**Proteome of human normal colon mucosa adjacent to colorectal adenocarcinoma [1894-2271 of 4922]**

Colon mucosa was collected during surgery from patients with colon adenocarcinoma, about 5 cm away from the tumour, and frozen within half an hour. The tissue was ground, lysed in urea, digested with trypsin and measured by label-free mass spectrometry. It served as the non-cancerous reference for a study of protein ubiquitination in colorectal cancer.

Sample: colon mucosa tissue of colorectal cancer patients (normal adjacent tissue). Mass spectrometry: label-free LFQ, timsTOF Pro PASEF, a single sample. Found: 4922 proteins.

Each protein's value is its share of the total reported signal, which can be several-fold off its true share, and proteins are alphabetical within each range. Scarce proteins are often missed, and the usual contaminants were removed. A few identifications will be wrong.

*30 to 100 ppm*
Gene name,Accession,Description
ABI1,Q8IZP0,Abl interactor 1
ABR,Q12979,Active breakpoint cluster region-related protein
ABRACL,Q9P1F3,Costars family protein ABRACL
ACAD8,Q9UKU7,"Isobutyryl-CoA dehydrogenase, mitochondrial"
ACAP2,Q15057,"Arf-GAP with coiled-coil, ANK repeat and PH domain-containing protein 2"
ACOT11,Q8WXI4,Acyl-coenzyme A thioesterase 11
ACTG2,P63267,"Actin, gamma-enteric smooth muscle"
ACTL6A,O96019,Actin-like protein 6A
ACTR1B,P42025,Beta-centractin
ADSL,P30566,Adenylosuccinate lyase
AGO2,Q9UKV8,Protein argonaute-2
AHNAK2,Q8IVF2,Protein AHNAK2
AIF1,P55008,Allograft inflammatory factor 1
AKAP1,Q92667,"A-kinase anchor protein 1, mitochondrial"
ALDH16A1,Q8IZ83,Aldehyde dehydrogenase family 16 member A1
ALG1,Q9BT22,Chitobiosyldiphosphodolichol beta-mannosyltransferase
AMACR,Q9UHK6,Alpha-methylacyl-CoA racemase
AMY2B/AMY2A,P19961,Alpha-amylase 2B
AP2S1,P53680,AP-2 complex subunit sigma
APOC3,P02656,Apolipoprotein C-III
APOOL,Q6UXV4,MICOS complex subunit MIC27
ARHGAP17,Q68EM7,Rho GTPase-activating protein 17
ARHGEF16,Q5VV41,Rho guanine nucleotide exchange factor 16
ARPC5L,Q9BPX5,Actin-related protein 2/3 complex subunit 5-like protein
ARRB1,P49407,Beta-arrestin-1
ASPH,Q12797,Aspartyl/asparaginyl beta-hydroxylase
ATAD1,Q8NBU5,Outer mitochondrial transmembrane helix translocase
ATP6V0A1,Q93050,V-type proton ATPase 116 kDa subunit a 1
ATP6V1C1,P21283,V-type proton ATPase subunit C 1
ATP6V1G1,O75348,V-type proton ATPase subunit G 1
ATP6V1H,Q9UI12,V-type proton ATPase subunit H
B3GNT7,Q8NFL0,"UDP-GlcNAc:betaGal beta-1,3-N-acetylglucosaminyltransferase 7"
BAG5,Q9UL15,BAG family molecular chaperone regulator 5
BAG6,P46379,Large proline-rich protein BAG6
BCS1L,Q9Y276,Mitochondrial chaperone BCS1
BDH2,Q9BUT1,Dehydrogenase/reductase SDR family member 6
BORCS5,Q969J3,BLOC-1-related complex subunit 5
BROX,Q5VW32,BRO1 domain-containing protein BROX
BZW1,Q7L1Q6,eIF5-mimic protein 2
BZW2,Q9Y6E2,eIF5-mimic protein 1
C2,P06681,Complement C2
C8A,P07357,Complement component C8 alpha chain
C8B,P07358,Complement component C8 beta chain
CARHSP1,Q9Y2V2,Calcium-regulated heat-stable protein 1
CCAR1,Q8IX12,Cell division cycle and apoptosis regulator protein 1
CCDC6,Q16204,Coiled-coil domain-containing protein 6
CD36,P16671,Platelet glycoprotein 4
CD38,P28907,ADP-ribosyl cyclase/cyclic ADP-ribose hydrolase 1
CD74,P04233,HLA class II histocompatibility antigen gamma chain
CDC37,Q16543,Hsp90 co-chaperone Cdc37
CDKN2AIP,Q9NXV6,CDKN2A-interacting protein
CEACAM5,P06731,Cell adhesion molecule CEACAM5
CFHR1,Q03591,Complement factor H-related protein 1
CFL2,Q9Y281,Cofilin-2
CHMP4A,Q9BY43,Charged multivesicular body protein 4a
CLCA4,Q14CN2,Calcium-activated chloride channel regulator 4
CLIP1,P30622,CAP-Gly domain-containing linker protein 1
CLTB,P09497,Clathrin light chain B
CMC1,Q7Z7K0,COX assembly mitochondrial protein homolog
CNN3,Q15417,Calponin-3
CNNM4,Q6P4Q7,Metal transporter CNNM4
COA3,Q9Y2R0,"Cytochrome c oxidase assembly factor 3 homolog, mitochondrial"
COG2,Q14746,Conserved oligomeric Golgi complex subunit 2
COG3,Q96JB2,Conserved oligomeric Golgi complex subunit 3
COG4,Q9H9E3,Conserved oligomeric Golgi complex subunit 4
COG5,Q9UP83,Conserved oligomeric Golgi complex subunit 5
COG7,P83436,Conserved oligomeric Golgi complex subunit 7
COL3A1,P02461,Collagen alpha-1(III) chain
COPG2,Q9UBF2,Coatomer subunit gamma-2
COPS6,Q7L5N1,COP9 signalosome complex subunit 6
COPS8,Q99627,COP9 signalosome complex subunit 8
COQ9,O75208,"Ubiquinone biosynthesis protein COQ9, mitochondrial"
CPOX,P36551,"Oxygen-dependent coproporphyrinogen-III oxidase, mitochondrial"
CPPED1,Q9BRF8,Serine/threonine-protein phosphatase CPPED1
CRIP1,P50238,Cysteine-rich protein 1
CRKL,P46109,Crk-like protein
CSNK2A2,P19784,Casein kinase II subunit alpha'
CSNK2B,P67870,Casein kinase II subunit beta
CTBP2,P56545,C-terminal-binding protein 2
CTPS1,P17812,CTP synthase 1
CTSH,P09668,Pro-cathepsin H
CTSL,P07711,Procathepsin L
CUL1,Q13616,Cullin-1
CYP51A1,Q16850,Lanosterol 14-alpha demethylase
CZIB,Q9NWV4,CXXC motif containing zinc binding protein
DBT,P11182,"Lipoamide acyltransferase component of branched-chain alpha-keto acid dehydrogenase complex, mitochondrial"
DDC,P20711,Aromatic-L-amino-acid decarboxylase
DDX19B/DDX19A,Q9UMR2,ATP-dependent RNA helicase DDX19B
DDX23,Q9BUQ8,Probable ATP-dependent RNA helicase DDX23
DDX42,Q86XP3,ATP-dependent RNA helicase DDX42
DEFA3/DEFA1,P59666,Neutrophil defensin 3
DERA,Q9Y315,Deoxyribose-phosphate aldolase
DHRS1,Q96LJ7,Dehydrogenase/reductase SDR family member 1
DIAPH2,O60879,Protein diaphanous homolog 2
DLG1,Q12959,Disks large homolog 1
DNAJA2,O60884,DnaJ homolog subfamily A member 2
DNAJC8,O75937,DnaJ homolog subfamily C member 8
DOP1B,Q9Y3R5,Protein DOP1B
DRG1,Q9Y295,Developmentally-regulated GTP-binding protein 1
DST,Q03001,Dystonin
DYSF,O75923,Dysferlin
EEF1E1,O43324,Eukaryotic translation elongation factor 1 epsilon-1
EEFSEC,P57772,Selenocysteine-specific elongation factor
EFEMP2,O95967,EGF-containing fibulin-like extracellular matrix protein 2
EFL1,Q7Z2Z2,Elongation factor-like GTPase 1
EGFR,P00533,Epidermal growth factor receptor
EIF3H,O15372,Eukaryotic translation initiation factor 3 subunit H
EIF4E,P06730,Eukaryotic translation initiation factor 4E
ELAPOR1,Q6UXG2,Endosome/lysosome-associated apoptosis and autophagy regulator 1
ELMO1,Q92556,Engulfment and cell motility protein 1
ENGASE,Q8NFI3,Cytosolic endo-beta-N-acetylglucosaminidase
ENTPD1,P49961,Ectonucleoside triphosphate diphosphohydrolase 1
EPHB2,P29323,Ephrin type-B receptor 2
ERLIN1,O75477,Erlin-1
EXOC5,O00471,Exocyst complex component 5
FABP2,P12104,"Fatty acid-binding protein, intestinal"
FABP4,P15090,"Fatty acid-binding protein, adipocyte"
FAH,P16930,Fumarylacetoacetase
FARP1,Q9Y4F1,"FERM, ARHGEF and pleckstrin domain-containing protein 1"
FCGRT,P55899,IgG receptor FcRn large subunit p51
FDXR,P22570,"NADPH:adrenodoxin oxidoreductase, mitochondrial"
FECH,P22830,"Ferrochelatase, mitochondrial"
FEN1,P39748,Flap endonuclease 1
FKBP15,Q5T1M5,FK506-binding protein 15
FMOD,Q06828,Fibromodulin
GALNT1,Q10472,Polypeptide N-acetylgalactosaminyltransferase 1
GALNT2,Q10471,Polypeptide N-acetylgalactosaminyltransferase 2
GALNT4,Q8N4A0,Polypeptide N-acetylgalactosaminyltransferase 4
GCA,P28676,Grancalcin
GCC2,Q8IWJ2,GRIP and coiled-coil domain-containing protein 2
GGT5,P36269,Glutathione hydrolase 5 proenzyme
GHITM,Q9H3K2,Growth hormone-inducible transmembrane protein
GIPC2,Q8TF65,PDZ domain-containing protein GIPC2
GLTP,Q9NZD2,Glycolipid transfer protein
GLUL,P15104,Glutamine synthetase
GLYR1,Q49A26,Cytokine-like nuclear factor N-PAC
GNAI3,P08754,Guanine nucleotide-binding protein G(i) subunit alpha-3
GNAO1,P09471,Guanine nucleotide-binding protein G(o) subunit alpha
GNS,P15586,N-acetylglucosamine-6-sulfatase
GOLGA5,Q8TBA6,Golgin subfamily A member 5
GOLM2,Q6P4E1,Protein GOLM2
GPNMB,Q14956,Transmembrane glycoprotein NMB
GPX4,P36969,Phospholipid hydroperoxide glutathione peroxidase GPX4
GSDMB,Q8TAX9,Gasdermin-B
HECTD3,Q5T447,E3 ubiquitin-protein ligase HECTD3
HERC4,Q5GLZ8,Probable E3 ubiquitin-protein ligase HERC4
HGS,O14964,Hepatocyte growth factor-regulated tyrosine kinase substrate
HINT2,Q9BX68,Adenosine 5'-monophosphoramidase HINT2
HLA-B,P01889,"HLA class I histocompatibility antigen, B alpha chain"
HLA-DPA1,P20036,"HLA class II histocompatibility antigen, DP alpha 1 chain"
HLA-DRB1,P01911,"HLA class II histocompatibility antigen, DRB1 beta chain"
HMOX2,P30519,Heme oxygenase 2
HTATSF1,O43719,17S U2 SnRNP complex component HTATSF1
HTT,P42858,Huntingtin
IGLV3-1,P01715,Immunoglobulin lambda variable 3-1
IGLV3-25,P01717,Immunoglobulin lambda variable 3-25
IL16,Q14005,Pro-interleukin-16
ISG15,P05161,Ubiquitin-like protein ISG15
IST1,P53990,IST1 homolog
ITGAM,P11215,Integrin alpha-M
ITM2C,Q9NQX7,Integral membrane protein 2C
KLK1,P06870,Kallikrein-1
KPNA4,O00629,Importin subunit alpha-3
KRAS,P01116,GTPase KRas
LAD1,O00515,Ladinin-1
LAMP1,P11279,Lysosome-associated membrane glycoprotein 1
LAMTOR1,Q6IAA8,Ragulator complex protein LAMTOR1
LAMTOR5,O43504,Ragulator complex protein LAMTOR5
LARP1,Q6PKG0,La-related protein 1
LEMD2,Q8NC56,LEM domain-containing protein 2
LMCD1,Q9NZU5,LIM and cysteine-rich domains protein 1
LMOD1,P29536,Leiomodin-1
LPCAT2,Q7L5N7,Lysophosphatidylcholine acyltransferase 2
LRG1,P02750,Leucine-rich alpha-2-glycoprotein
LRRC57,Q8N9N7,Leucine-rich repeat-containing protein 57
LRRFIP1,Q32MZ4,Leucine-rich repeat flightless-interacting protein 1
LSM3,P62310,U6 snRNA-associated Sm-like protein LSm3
LSM8,O95777,U6 snRNA-associated Sm-like protein LSm8
LSP1,P33241,Lymphocyte-specific protein 1
LSS,P48449,Lanosterol synthase
LUC7L,Q9NQ29,Putative RNA-binding protein Luc7-like 1
LY75,O60449,Lymphocyte antigen 75
LZTFL1,Q9NQ48,Leucine zipper transcription factor-like protein 1
M6PR,P20645,Cation-dependent mannose-6-phosphate receptor
MAP2K2,P36507,Dual specificity mitogen-activated protein kinase kinase 2
MAP2K6,P52564,Dual specificity mitogen-activated protein kinase kinase 6
MAPK13,O15264,Mitogen-activated protein kinase 13
MATN2,O00339,Matrilin-2
MAVS,Q7Z434,Mitochondrial antiviral-signaling protein
MCM7,P33993,DNA replication licensing factor MCM7
MFN2,O95140,Mitofusin-2
MICAL1,Q8TDZ2,[F-actin]-monooxygenase MICAL1
MIEN1,Q9BRT3,Migration and invasion enhancer 1
MIPEP,Q99797,Mitochondrial intermediate peptidase
MISP,Q8IVT2,Mitotic interactor and substrate of PLK1
MLYCD,O95822,"Malonyl-CoA decarboxylase, mitochondrial"
MRC2,Q9UBG0,C-type mannose receptor 2
MRE11,P49959,Double-strand break repair protein MRE11
MRPL44,Q9H9J2,Large ribosomal subunit protein mL44
MRPS22,P82650,Small ribosomal subunit protein mS22
MRPS27,Q92552,Small ribosomal subunit protein mS27
MRPS7,Q9Y2R9,Small ribosomal subunit protein uS7m
MRPS9,P82933,Small ribosomal subunit protein uS9m
MSI2,Q96DH6,RNA-binding protein Musashi homolog 2
MT-CO3,P00414,Cytochrome c oxidase subunit 3
MTOR,P42345,Serine/threonine-protein kinase mTOR
MTX1,Q13505,Metaxin-1
MYO5C,Q9NQX4,Unconventional myosin-Vc
MYO7B,Q6PIF6,Unconventional myosin-VIIb
NADK2,Q4G0N4,"NAD kinase 2, mitochondrial"
NAE1,Q13564,NEDD8-activating enzyme E1 regulatory subunit
NAGA,P17050,Alpha-N-acetylgalactosaminidase
NAPG,Q99747,Gamma-soluble NSF attachment protein
NAT10,Q9H0A0,RNA cytidine acetyltransferase
NDUFB5,O43674,"NADH dehydrogenase [ubiquinone] 1 beta subcomplex subunit 5, mitochondrial"
NDUFS5,O43920,NADH dehydrogenase [ubiquinone] iron-sulfur protein 5
NDUFS6,O75380,"NADH dehydrogenase [ubiquinone] iron-sulfur protein 6, mitochondrial"
NFU1,Q9UMS0,"NFU1 iron-sulfur cluster scaffold homolog, mitochondrial"
NHLRC2,Q8NBF2,NHL repeat-containing protein 2
NHP2,Q9NX24,H/ACA ribonucleoprotein complex subunit 2
NIT1,Q86X76,Deaminated glutathione amidase
NNMT,P40261,Nicotinamide N-methyltransferase
NPEPL1,Q8NDH3,Probable aminopeptidase NPEPL1
NPTN,Q9Y639,Neuroplastin
NSDHL,Q15738,"Sterol-4-alpha-carboxylate 3-dehydrogenase, decarboxylating"
NTPCR,Q9BSD7,Cancer-related nucleoside-triphosphatase
NUP210,Q8TEM1,Nuclear pore membrane glycoprotein 210
NUTF2,P61970,Nuclear transport factor 2
OLFML1,Q6UWY5,Olfactomedin-like protein 1
OPLAH,O14841,5-oxoprolinase
OSTF1,Q92882,Osteoclast-stimulating factor 1
P4HA1,P13674,Prolyl 4-hydroxylase subunit alpha-1
PAXX,Q9BUH6,Protein PAXX
PC,P11498,"Pyruvate carboxylase, mitochondrial"
PCOLCE,Q15113,Procollagen C-endopeptidase enhancer 1
PDCD10,Q9BUL8,Programmed cell death protein 10
PDE12,Q6L8Q7,"2',5'-phosphodiesterase 12"
PDHX,O00330,"Pyruvate dehydrogenase protein X component, mitochondrial"
PDK1,Q15118,"[Pyruvate dehydrogenase (acetyl-transferring)] kinase isozyme 1, mitochondrial"
PDPR,Q8NCN5,"Pyruvate dehydrogenase phosphatase regulatory subunit, mitochondrial"
PEF1,Q9UBV8,Peflin
PFDN6,O15212,Prefoldin subunit 6
PGAM5,Q96HS1,"Serine/threonine-protein phosphatase PGAM5, mitochondrial"
PHF5A,Q7RTV0,PHD finger-like domain-containing protein 5A
PITHD1,Q9GZP4,PITH domain-containing protein 1
PLCD1,P51178,"1-phosphatidylinositol 4,5-bisphosphate phosphodiesterase delta-1"
PLOD3,O60568,Multifunctional procollagen lysine hydroxylase and glycosyltransferase LH3
PLVAP,Q9BX97,Plasmalemma vesicle-associated protein
PON1,P27169,Serum paraoxonase/arylesterase 1
PPME1,Q9Y570,Protein phosphatase methylesterase 1
PPP1R12A,O14974,Protein phosphatase 1 regulatory subunit 12A
PPP1R12B,O60237,Protein phosphatase 1 regulatory subunit 12B
PPP2R2A,P63151,Serine/threonine-protein phosphatase 2A 55 kDa regulatory subunit B alpha isoform
PPP2R5D,Q14738,Serine/threonine-protein phosphatase 2A 56 kDa regulatory subunit delta isoform
PREB,Q9HCU5,Guanine nucleotide-exchange factor SEC12
PRKAA1,Q13131,5'-AMP-activated protein kinase catalytic subunit alpha-1
PRKACA,P17612,cAMP-dependent protein kinase catalytic subunit alpha
PRKCA,P17252,Protein kinase C alpha type
PRKCD,Q05655,Protein kinase C delta type
PRKRA,O75569,Interferon-inducible double-stranded RNA-dependent protein kinase activator A
PRPF4,O43172,U4/U6 small nuclear ribonucleoprotein Prp4
PRPF40A,O75400,Pre-mRNA-processing factor 40 homolog A
PRPS1,P60891,Ribose-phosphate pyrophosphokinase 1
PSAP,P07602,Prosaposin
PSMB6,P28072,Proteasome subunit beta type-6
PSMB7,Q99436,Proteasome subunit beta type-7
PSMD14,O00487,26S proteasome non-ATPase regulatory subunit 14
PSMD8,P48556,26S proteasome non-ATPase regulatory subunit 8
PTGES2,Q9H7Z7,Prostaglandin E synthase 2
PTGS1,P23219,Prostaglandin G/H synthase 1
PTPA,Q15257,Serine/threonine-protein phosphatase 2A activator
PTPN11,Q06124,Tyrosine-protein phosphatase non-receptor type 11
PTRH2,Q9Y3E5,"Peptidyl-tRNA hydrolase 2, mitochondrial"
PYCR1,P32322,"Pyrroline-5-carboxylate reductase 1, mitochondrial"
RAB32,Q13637,Ras-related protein Rab-32
RAB3GAP2,Q9H2M9,Rab3 GTPase-activating protein non-catalytic subunit
RAB5A,P20339,Ras-related protein Rab-5A
RABGAP1,Q9Y3P9,Rab GTPase-activating protein 1
RALGAPA1,Q6GYQ0,Ral GTPase-activating protein subunit alpha-1
RAP2B,P61225,Ras-related protein Rap-2b
RBBP4,Q09028,Histone-binding protein RBBP4
RDH11,Q8TC12,Retinol dehydrogenase 11
RDX,P35241,Radixin
REG1A,P05451,Lithostathine-1-alpha
RETSAT,Q6NUM9,"All-trans-retinol 13,14-reductase"
RFTN1,Q14699,Raftlin
RHOT2,Q8IXI1,Mitochondrial Rho GTPase 2
ROCK1,Q13464,Rho-associated protein kinase 1
RPA3,P35244,Replication protein A 14 kDa subunit
RPL19,P84098,Large ribosomal subunit protein eL19
RPL36AL/RPL36A,Q969Q0,Ribosomal protein eL42-like
RPL37A,P61513,Large ribosomal subunit protein eL43
RPS23,P62266,Small ribosomal subunit protein uS12
RPS26/RPS26P11,P62854,Small ribosomal subunit protein eS26
RTCA,O00442,RNA 3'-terminal phosphate cyclase
RUFY1,Q96T51,RUN and FYVE domain-containing protein 1
S100A13,Q99584,Protein S100-A13
SARNP,P82979,SAP domain-containing ribonucleoprotein
SARS2,Q9NP81,"Serine--tRNA ligase, mitochondrial"
SATB2,Q9UPW6,DNA-binding protein SATB2
SCCPDH,Q8NBX0,Saccharopine dehydrogenase-like oxidoreductase
SCRIB,Q14160,Protein scribble homolog
SCRN1,Q12765,Secernin-1
SCYL1,Q96KG9,N-terminal kinase-like protein
SDF4,Q9BRK5,45 kDa calcium-binding protein
SDHC,Q99643,"Succinate dehydrogenase cytochrome b560 subunit, mitochondrial"
SEC11A,P67812,Signal peptidase complex catalytic subunit SEC11A
SEC24A,O95486,Protein transport protein Sec24A
SEC24B,O95487,Protein transport protein Sec24B
SEC61B,P60468,Protein transport protein Sec61 subunit beta
SEPTIN10,Q9P0V9,Septin-10
SERBP1,Q8NC51,SERPINE1 mRNA-binding protein 1
SF3B6,Q9Y3B4,Splicing factor 3B subunit 6
SH3GL1,Q99961,Endophilin-A2
SLC16A1,P53985,Monocarboxylate transporter 1
SLC26A2,P50443,Sulfate transporter
SLC4A4,Q9Y6R1,Electrogenic sodium bicarbonate cotransporter 1
SLIRP,Q9GZT3,"SRA stem-loop-interacting RNA-binding protein, mitochondrial"
SMARCA4,P51532,SWI/SNF-related matrix-associated actin-dependent regulator of chromatin subfamily A member 4
SNRPF,P62306,Small nuclear ribonucleoprotein F
SORBS2,O94875,Sorbin and SH3 domain-containing protein 2
SPAG9,O60271,C-Jun-amino-terminal kinase-interacting protein 4
SPINT1,O43278,Kunitz-type protease inhibitor 1
SPTA1,P02549,"Spectrin alpha chain, erythrocytic 1"
SRC,P12931,Proto-oncogene tyrosine-protein kinase Src
SRPK1,Q96SB4,SRSF protein kinase 1
SRSF5,Q13243,Serine/arginine-rich splicing factor 5
SSH3,Q8TE77,Protein phosphatase Slingshot homolog 3
STAMBP,O95630,STAM-binding protein
STARD10,Q9Y365,START domain-containing protein 10
STING1,Q86WV6,Stimulator of interferon genes protein
STK24,Q9Y6E0,Serine/threonine-protein kinase 24
STX12,Q86Y82,Syntaxin-12
SUMO1,P63165,Small ubiquitin-related modifier 1
SUPT5H,O00267,Transcription elongation factor SPT5
SVIL,O95425,Supervillin
TAOK3,Q9H2K8,Serine/threonine-protein kinase TAO3
TAP1,Q03518,Antigen peptide transporter 1
TAPBP,O15533,Tapasin
TBCB,Q99426,Tubulin-folding cofactor B
TBCD,Q9BTW9,Tubulin-specific chaperone D
TBL1XR1,Q9BZK7,F-box-like/WD repeat-containing protein TBL1XR1
TDRD7,Q8NHU6,Tudor domain-containing protein 7
THUMPD1,Q9NXG2,THUMP domain-containing protein 1
TIAL1,Q01085,Nucleolysin TIAR
TIMM8A,O60220,Mitochondrial import inner membrane translocase subunit Tim8 A
TIMM9,Q9Y5J7,Mitochondrial import inner membrane translocase subunit Tim9
TJP1,Q07157,Tight junction protein 1
TMEM165,Q9HC07,Putative divalent cation/proton antiporter TMEM165
TMEM214,Q6NUQ4,Transmembrane protein 214
TMT1B,Q6UX53,Thiol S-methyltransferase TMT1B
TMX3,Q96JJ7,Protein disulfide-isomerase TMX3
TNPO3,Q9Y5L0,Transportin-3
TP53BP1,Q12888,TP53-binding protein 1
TP53I11,O14683,Tumor protein p53-inducible protein 11
TPPP3,Q9BW30,Tubulin polymerization-promoting protein family member 3
TRIP11,Q15643,Thyroid receptor-interacting protein 11
TRIP6,Q15654,Thyroid receptor-interacting protein 6
TRMT112,Q9UI30,Multifunctional methyltransferase subunit TRM112-like protein
TSG101,Q99816,Tumor susceptibility gene 101 protein
TSNAX,Q99598,Translin-associated protein X
TSPAN13,O95857,Tetraspanin-13
TTC39A,Q5SRH9,Tetratricopeptide repeat protein 39A
TUBB8,Q3ZCM7,Tubulin beta-8 chain
TUBG1/TUBG2,P23258,Tubulin gamma-1 chain
U2SURP,O15042,U2 snRNP-associated SURP motif-containing protein
UBXN1,Q04323,UBX domain-containing protein 1
UBXN4,Q92575,UBX domain-containing protein 4
UCHL5,Q9Y5K5,Ubiquitin carboxyl-terminal hydrolase isozyme L5
UMPS,P11172,Uridine 5'-monophosphate synthase
USP24,Q9UPU5,Ubiquitin carboxyl-terminal hydrolase 24
VAC14,Q08AM6,Protein VAC14 homolog
VBP1,P61758,Prefoldin subunit 3
VPS51,Q9UID3,Vacuolar protein sorting-associated protein 51 homolog
VWA1,Q6PCB0,von Willebrand factor A domain-containing protein 1
WDR11,Q9BZH6,WD repeat-containing protein 11
ZFR,Q96KR1,Zinc finger RNA-binding protein
ZNF207,O43670,BUB3-interacting and GLEBS motif-containing protein ZNF207